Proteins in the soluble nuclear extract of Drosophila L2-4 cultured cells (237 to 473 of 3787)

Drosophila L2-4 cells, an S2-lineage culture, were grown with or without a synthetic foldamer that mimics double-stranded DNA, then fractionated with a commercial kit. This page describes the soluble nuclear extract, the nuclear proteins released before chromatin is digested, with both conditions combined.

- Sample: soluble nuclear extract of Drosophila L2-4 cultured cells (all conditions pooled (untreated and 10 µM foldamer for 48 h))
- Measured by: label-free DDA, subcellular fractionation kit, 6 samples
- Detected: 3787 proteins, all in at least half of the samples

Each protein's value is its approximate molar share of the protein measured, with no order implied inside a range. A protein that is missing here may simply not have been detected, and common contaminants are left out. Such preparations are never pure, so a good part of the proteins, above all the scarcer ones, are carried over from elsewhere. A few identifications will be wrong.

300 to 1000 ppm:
- Aats-ile Isoleucyl-tRNA synthetase [Q8MSW0]
- Aats-lys Lysine--tRNA ligase [Q8SXM8]
- Aats-thr Threonyl-tRNA synthetase [Q8IP94]
- Aats-trp Tryptophanyl-tRNA synthetase [Q0KI98]
- Aats-tyr Tyrosine--tRNA ligase [Q9VV60]
- Acon Aconitate hydratase, mitochondrial [Q9VIE8]
- Ak2 Adenylate kinase 2 [Q9U915]
- Akap200 A kinase anchor protein 200, isoform D [Q86BM5]
- AlaRS Alanine--tRNA ligase, cytoplasmic [Q9VLM8]
- Aldh-III Aldehyde dehydrogenase [A1Z6Z3]
- alpha-Spec Spectrin alpha chain [P13395]
- alphaCOP Coatomer subunit alpha [Q9W0B8]
- Anp32a Acidic leucine-rich nuclear phosphoprotein 32 family member A [Q9V895]
- AnxB10 Annexin B10 [P22465]
- Ar1 Aldo-keto reductase 1B [M9PF61]
- Arf6 ADP-ribosylation factor 6 [P40946]
- ArgRS Probable arginine--tRNA ligase, cytoplasmic [Q9VXN4]
- Arp1 Actin-related protein 1 [P45889]
- Arp3 Actin-related protein 3 [P32392]
- Arpc4 Actin-related protein 2/3 complex subunit 4 [Q9VMH2]
- Atpalpha Sodium/potassium-transporting ATPase subunit alpha [P13607]
- ATPsynB ATP synthase subunit b, mitochondrial [Q94516]
- ATPsynF Putative ATP synthase subunit f, mitochondrial [Q9W141]
- baf Barrier-to-autointegration factor [Q9VLU0]
- BcDNA:RE63412 E2 ubiquitin-conjugating enzyme [M9PG40]
- bel ATP-dependent RNA helicase bel [Q9VHP0]
- betaCOP Coatomer subunit beta [P45437]
- betaTub60D Tubulin beta chain [A0A0B4LGH1]
- bl Heterogeneous nuclear ribonucleoprotein K, isoform A [A1ZBW1]
- boca LDLR chaperone boca [Q8T9B6]
- Caf1-55 Chromatin assembly factor 1 p55 subunit [Q24572]
- Cam Calmodulin [P62152]
- capt Capulet, isoform A [Q9VPX7]
- cathD Cathepsin D [Q7K485]
- CCT4 T-complex protein 1 subunit delta [Q9VK69]
- Cdc37 Hsp90 co-chaperone Cdc37 [Q24276]
- CG17896 Probable methylmalonate-semialdehyde/malonate-semialdehyde dehydrogenase [acylating], mitochondrial [Q7KW39]
- CG17931 Putative SERF-like protein [Q9VEW2]
- CG3760 Protein CDV3 homolog [Q8MMC4]
- CG7483 Eukaryotic initiation factor 4A-III [Q9VHS8]
- CG8635 Zinc finger CCCH domain-containing protein 15 homolog [Q7JWR9]
- Chc Clathrin heavy chain [P29742]
- cher Filamin-A [Q9VEN1]
- CHOp24 CHOp24, isoform A [Q9W4K0]
- Cisd CDGSH iron-sulfur domain protein [Q9VAM6]
- CkIIalpha Casein kinase II subunit alpha [P08181]
- Clc Clathrin light chain [Q9VWA1]
- Clic Chloride intracellular channel Clic [Q9VY78]
- Cndp2 Carnosine dipeptidase 2, isoform A [Q8MT58]
- CNPYb Canopy b [Q9VVW7]
- Cnx99A Calnexin 99A, isoform A [Q9VAL7]
- Cortactin Cortactin, isoform A [Q9VDF4]
- cpa F-actin-capping protein subunit alpha [Q9W2N0]
- cpb F-actin-capping protein subunit beta [P48603]
- Cyt-b5 Cytochrome b5 [Q9V4N3]
- Dhod Dihydroorotate dehydrogenase (quinone), mitochondrial [P32748]
- dHspB8 LD37169p [Q9VWG1]
- Dmel\CG10512 SD05439p1 [Q8IPT9]
- Dmel\CG10565 DnaJ homolog subfamily C member 2 [Q9VP77]
- Dmel\CG11267 10 kDa heat shock protein, mitochondrial [Q9VU35]
- Dmel\CG11857 Protein RER1 [Q9VBU6]
- Dmel\CG12065 GH15213p [Q8MRM6]
- Dmel\CG12171 RE01652p [Q9VNF3]
- Dmel\CG13220 GEO09659p1 [Q6NP72]
- Dmel\CG1416 LD43819p [Q9V9Q4]
- Dmel\CG5515 FI08802p [Q9VCB9]
- Dmel\CG5554 Thioredoxin-related transmembrane protein 1 [Q9W1I7]
- Dmel\CG6178 Luciferin 4-monooxygenase [Q9VCC6]
- Dmel\CG6310 AT03632p [Q8T4C9]
- Dmel\CG6891 Coactosin-like protein [Q9VWQ7]
- Dmel\CG8149 LD31448p [Q9VHC8]
- Dmel\CG8507 LD29322p [Q9VH64]
- Dmel\CG8778 SD19268p [A1Z934]
- DnaJ-1 DnaJ protein homolog 1 [Q24133]
- DppIII Dipeptidyl peptidase 3 [Q9VHR8]
- Droj2 DnaJ-like-2, isoform A [Q9VFV9]
- E3 Dihydrolipoyl dehydrogenase [Q9VVL7]
- eca Transmembrane emp24 domain-containing protein eca [Q9I7K5]
- Ech1 [Q9W5W8]
- EfTuM Elongation factor Tu [A1Z9E3]
- eIF-4B Eukaryotic initiation factor 4B [Q7PLL3]
- eIF1 Eukaryotic translation initiation factor eIF1 [Q9VZS3]
- eIF2alpha Eukaryotic translation initiation factor 2 subunit 1 [P41374]
- eIF2beta Eukaryotic translation initiation factor 2 subunit 2 [P41375]
- eIF2gamma Eukaryotic translation initiation factor 2 subunit 3 [Q24208]
- eIF3e Eukaryotic translation initiation factor 3 subunit E [O77410]
- eIF3h Eukaryotic translation initiation factor 3 subunit H [Q9U9Q4]
- eIF3i Eukaryotic translation initiation factor 3 subunit I [O02195]
- eIF3k Eukaryotic translation initiation factor 3 subunit K [Q9W2D9]
- eIF6 Eukaryotic translation initiation factor 6 [P56538]
- Elf Eukaryotic translation release factor 3, isoform C [M9PD08]
- EMC3 ER membrane protein complex subunit 3 [Q9VKR0]
- EMC7 ER membrane protein complex subunit 7 [A1ZA83]
- FASN1 Fatty acid synthase 1, isoform A [Q9VQL7]
- fax Failed axon connections [Q95RI5]
- Fim Fimbrin [O61604]
- Fkbp59 FK506-binding protein 59 [Q9VL78]
- Fundc1 RE45833p [Q9VL16]
- Gar1 H/ACA ribonucleoprotein complex subunit 1 [Q7KVQ0]
- Gdh Glutamate dehydrogenase, mitochondrial [P54385]
- GH07925p Short/branched chain specific acyl-CoA dehydrogenase, mitochondrial [Q9VVU1]
- glo AT27789p [Q9VGH5]
- GluProRS Bifunctional glutamate/proline--tRNA ligase [P28668]
- Got2 Aspartate aminotransferase [Q9VQ61]
- Gp210 Nuclear pore membrane glycoprotein 210 [A1Z6H7]
- Grx3 LD40224p [Q9VJZ6]
- GstE3 FI01423p [A1ZB68]
- HIP-R/HIP Hsc70-interacting protein 2 [Q86DS1]
- His2Av Histone H2A.v [P08985]
- Hsc70-1 Heat shock 70 kDa protein cognate 1 [P29843]
- Hsc70Cb Hsc70Cb, isoform A [Q9VUC1]
- Hsdl2 Hydroxysteroid dehydrogenase-like protein 2 [Q9VB10]
- ics Icarus, isoform A [Q9V428]
- Idh3a Probable isocitrate dehydrogenase [NAD] subunit alpha, mitochondrial [Q9VWH4]
- ImpL2 Neural/ectodermal development factor IMP-L2 [Q09024]
- Kap-alpha3 Importin subunit alpha [Q9V455]
- Karybeta3 FI07923p [Q9VN44]
- Khc Kinesin heavy chain [P17210]
- La La protein homolog [P40796]
- Lam Lamin Dm0 [P08928]
- Lasp LIM and SH3 domain protein Lasp [Q8I7C3]
- lost LD30155p [Q9VN21]
- Map205 205 kDa microtubule-associated protein [P23226]
- Marc FI02892p [A1Z803]
- mbf1 Multiprotein Bridging Factor 1 [Q9XZ03]
- Mdh1 Malate dehydrogenase [Q9VKX2]
- Men Malic enzyme [Q2QBM1]
- MetRS Methionine--tRNA ligase, cytoplasmic [A1ZBE9]
- Mo25 Protein Mo25 [P91891]
- Mpcp Phosphate carrier protein, mitochondrial [Q0E8E8]
- msk D-Importin 7/RanBP7 [Q9VSD6]
- Mtpbeta acetyl-CoA C-acyltransferase [Q9W1H8]
- Naa40 N-alpha-acetyltransferase 40 [Q9VAI4]
- Nc73EF Oxoglutarate dehydrogenase (succinyl-transferring) [Q8IQQ0]
- NHP2 H/ACA ribonucleoprotein complex subunit 2 [Q9V3U2]
- Nt5b 5' nucleotidase B, isoform E [Q9VWV4]
- Ntf-2 NTF2-related export protein [Q9VRD6]
- NTPase nucleoside diphosphate phosphatase [O76268]
- O-fut1 GDP-fucose protein O-fucosyltransferase 1 [Q9V6X7]
- P58IPK LD25575p [Q9VHA8]
- Pabp2 Polyadenylate-binding protein 2 [Q7KNF2]
- Paics Bifunctional phosphoribosylaminoimidazole carboxylase/phosphoribosylaminoimidazole succinocarboxamide synthetase [Q9I7S8]
- PCNA Proliferating cell nuclear antigen [P17917]
- Pdhb Pyruvate dehydrogenase E1 component subunit beta, mitochondrial [Q7K5K3]
- polo Serine/threonine-protein kinase polo [P52304]
- pont RuvB-like helicase 1 [Q9VH07]
- Pp2A-29B Serine/threonine-protein phosphatase PP2A 65 kDa regulatory subunit [P36179]
- Prosalpha1 Proteasome subunit alpha type-6 [Q9XZJ4]
- Prosalpha2 Proteasome subunit alpha type-2 [P40301]
- Prosalpha6 Proteasome subunit alpha type-1 [P12881]
- Prosalpha7 Proteasome subunit alpha type-3 [Q9V5C6]
- Prosbeta3 Proteasome subunit beta type-3 [Q9XYN7]
- Prosbeta4 Proteasome subunit beta [Q9VJJ0]
- Prosbeta7 Proteasome subunit beta type-4 [Q9VNA5]
- Prx3 Thioredoxin-dependent peroxide reductase, mitochondrial [Q9VEJ0]
- Prx4 thioredoxin-dependent peroxiredoxin [Q9V3Q4]
- Rab1 FI01544p [O18332]
- Rab2 Ras-related protein Rab-2 [O18333]
- Rab6 Ras-related protein Rab6 [O18334]
- Rab7 Ras-related protein Rab7 [O76742]
- RanGAP Ran GTPase-activating protein [Q9VIW3]
- Rap1 Ras-related protein Rap1 [P08645]
- Ras85D Ras-like protein 1 [P08646]
- Ref1 LD24793p [Q9V3E7]
- REG LD45860p [Q9V3P3]
- RfC38 Replication factor C 38kD subunit, isoform A [Q9U9Q1]
- RFeSP Cytochrome b-c1 complex subunit Rieske, mitochondrial [Q9VQ29]
- Rho1 Ras-like GTP-binding protein Rho1 [P48148]
- RhoGDI Rho GDP-dissociation inhibitor 3 [Q9VW59]
- rin AT27578p [Q9VFT4]
- Rm62 ATP-dependent RNA helicase p62 [P19109]
- RnrL Ribonucleoside-diphosphate reductase large subunit [P48591]
- Rop Protein ROP [Q07327]
- RPA1 Replication protein A 70 kDa DNA-binding subunit [Q24492]
- RPA2 CG9273 protein [Q9VIH1]
- RPA3 GEO08380p1 [Q9VYW3]
- RpL10 Large ribosomal subunit protein uL16 [O61231]
- RpL36A IP17351p [Q9VLT7]
- Rpn10 26S proteasome non-ATPase regulatory subunit 4 [P55035]
- Rpn11 26S proteasome non-ATPase regulatory subunit 14 [Q9V3H2]
- Rpn9 26S proteasome non-ATPase regulatory subunit 13 [Q7KMP8]
- RpS29 Small ribosomal subunit protein uS14 [Q9VH69]
- Rpt4 Regulatory particle triple-A ATPase 4 [Q9W414]
- rump FI21236p1 [Q9VHC7]
- Sams S-adenosylmethionine synthase [P40320]
- san Probable N-acetyltransferase san [Q9NHD5]
- Sar1 small monomeric GTPase [Q9VD29]
- Scsalpha1 Succinate--CoA ligase [ADP/GDP-forming] subunit alpha, mitochondrial [Q94522]
- SdhA Succinate dehydrogenase [ubiquinone] flavoprotein subunit, mitochondrial [Q94523]
- Sec61alpha DSec61alpha [Q8STG9]
- Sec61beta Protein transport protein Sec61 subunit beta [Q7JZN0]
- sel Protein seele [Q7JXF7]
- Septin1 Septin-1 [P42207]
- SerRS Seryl-tRNA synthetase [Q9VQL1]
- Set Protein SET [P53997]
- SF2 Splicing factor, arginine/serine-rich 1 [Q9V3W7]
- sgl UDP-glucose 6-dehydrogenase [O02373]
- SmB Small nuclear ribonucleoprotein-associated protein B [Q05856]
- SmD1 Probable small nuclear ribonucleoprotein Sm D1 [Q9VU02]
- SmD3 Small nuclear ribonucleoprotein Sm D3 [O44437]
- snf U1 small nuclear ribonucleoprotein A [P43332]
- SNRPG Probable small nuclear ribonucleoprotein G [Q9VXE0]
- Snx3 Sorting nexin-3 [Q9VG51]
- Sod1 Superoxide dismutase [Cu-Zn] [P61851]
- Sod2 Superoxide dismutase [Mn], mitochondrial [Q00637]
- Spase22-23 Signal peptidase complex subunit 3 [Q9VCA9]
- Spase25 Signal peptidase complex subunit 2 [Q9VYY2]
- spidey RH59310p [Q9W3N1]
- Spp SD07518p [Q9VPQ7]
- sqh Myosin regulatory light chain sqh [P40423]
- Su(var)205 Heterochromatin protein 1 [P05205]
- sw Cytoplasmic dynein 1 intermediate chain [Q24246]
- Swip-1 EF-hand domain-containing protein D2 homolog [Q9VJ26]
- Taldo Probable transaldolase [Q9W1G0]
- Tina-1 Troponin C-akin-1 protein [Q9W0Y1]
- Tkt transketolase [Q9VHN7]
- Tm1 Tropomyosin 1, isoform Q [A0A0B4K661]
- Top2 DNA topoisomerase 2 [P15348]
- Trap1 Heat shock protein 75 kDa, mitochondrial [A1Z6L9]
- Trxr1 Thioredoxin reductase 1, mitochondrial [P91938]
- Tsp42Ee Tetraspanin [Q7KJ73]
- tsu RNA-binding protein 8A [Q9V535]
- Txl AT08565p [Q9VRP3]
- Uba1 Ubiquitin-activating enzyme E1 [Q8T0L3]
- Ubc10 Ubiquitin-conjugating enzyme E2-18 kDa [Q7K738]
- UK114 RutC family protein UK114 [Q9V3W0]
- und Methionine aminopeptidase 2 [Q9VL89]
- UQCR-6.4 GEO11443p1 [Q500Y7]
- UQCR-C1 Mitochondrial-processing peptidase subunit beta [Q9VFF0]
- Usp14 Ubiquitin carboxyl-terminal hydrolase [Q9VKZ8]
- Vha26 V-type proton ATPase subunit E [P54611]
- Vha44 V-type proton ATPase subunit C [Q9V7N5]
- Vha55 V-type proton ATPase subunit B [P31409]
- Vha68-2 V-type proton ATPase catalytic subunit A isoform 2 [Q27331]
- vig2 SD06613p [Q960D3]
- vnc N-terminal amino-acid N(alpha)-acetyltransferase NatA [Q9VT75]
- wal Electron transfer flavoprotein subunit alpha [Q7KN94]